Alpha-glucosidase (BT_2620) in Bacteroides thetaiotaomicron [Q8A4H9]

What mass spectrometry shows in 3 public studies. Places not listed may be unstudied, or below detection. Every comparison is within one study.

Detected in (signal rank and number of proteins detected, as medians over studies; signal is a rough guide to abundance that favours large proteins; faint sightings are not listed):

cultured cells	rank 1400 of 2100 (2 studies, 1300 to 1400)

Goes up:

yeast protein vs glucose as sole carbon source — Bacteroides thetaiotaomicron VPI-5482 cultures in minimal medium — 39× (n=3)
rokA (glucokinase) deletion vs wild type — whole cells of Bacteroides thetaiotaomicron VPI-5482 — 13× (n=5)
rokA deletion in ppGpp0 background vs ppGpp0 alone — whole cells of Bacteroides thetaiotaomicron VPI-5482 — 15× (n=6)

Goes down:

egg-white protein vs yeast protein as sole carbon source — Bacteroides thetaiotaomicron VPI-5482 cultures in minimal medium — 37× (n=4)